**Proximity labeling with SCI1-TurboID versus free TurboID in Sordaria macrospora mycelium**

SCI1 is a subunit of the STRIPAK complex, a striatin-based kinase and phosphatase assembly that controls hyphal fusion, fruiting-body development and growth in the filamentous fungus Sordaria macrospora. Here SCI1 was fused to TurboID, a fast, promiscuous biotin ligase that tags nearby proteins. The fusion was expressed from the native sci1 promoter in a sterile Δsci1 strain, where it restored fertility, and biotinylated proteins were captured from mycelium on Strep-Tactin. The control was wild type expressing unfused TurboID from the constitutive ccg1 promoter and given biotin for 30 min, rather than the 4 h used for the fusion.

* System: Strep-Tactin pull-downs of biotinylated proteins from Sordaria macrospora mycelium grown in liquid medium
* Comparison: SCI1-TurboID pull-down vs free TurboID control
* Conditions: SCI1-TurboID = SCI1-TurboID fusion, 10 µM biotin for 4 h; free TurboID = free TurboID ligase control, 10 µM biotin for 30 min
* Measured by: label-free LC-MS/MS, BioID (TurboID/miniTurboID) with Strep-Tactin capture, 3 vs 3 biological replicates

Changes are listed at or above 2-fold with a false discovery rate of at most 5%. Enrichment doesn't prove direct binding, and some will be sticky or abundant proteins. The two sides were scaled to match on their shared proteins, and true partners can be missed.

Of 344 proteins tested, 11 were enriched.

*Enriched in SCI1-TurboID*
ubiquitin-specific protease ubp15 (SMAC4_02643-t1): 3.1x, 2/2 agree; phosphoenolpyruvate carboxykinase-domain-containing protein (SMAC4_00695-t1): 2.8x, 3/3 agree; Mitochondrial outer membrane protein porin (SMAC4_05582-t1): 2.5x, 2/2 agree; spermidine synthase (SMAC4_06606-t1): 2.3x, 3/3 agree; 60S acidic ribosomal protein P1 (SMAC4_05520-t1): 2.2x, 2/2 agree; short chain dehydrogenase (AtsC), putative (SMAC4_01191-t1): 2x, 2/2 agree; ribosomal protein L6e-domain-containing protein (SMAC4_04364-t1): 2x, 3/3 agree.

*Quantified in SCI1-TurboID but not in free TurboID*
uncharacterized protein SMAC_05559 (SMAC4_05559-t1): 3/3 replicates; WD40 repeat-like protein (SMAC4_08794-t1): 3/3 replicates; Mob1/phocein family protein (SMAC4_00877-t1): 3/3 replicates; N1221-domain-containing protein (SMAC4_02580-t1): 3/3 replicates.

The proteins found only with the bait include a WD40-repeat protein, a Mob1/phocein-family protein and an N1221-domain protein. These domains match the STRIPAK subunits PRO11 (striatin), SmMOB3 and PRO22. The control differs in strain background, promoter and biotin exposure time, so the modest increases in abundant proteins such as porin and ribosomal proteins may reflect labeling conditions rather than proximity to SCI1.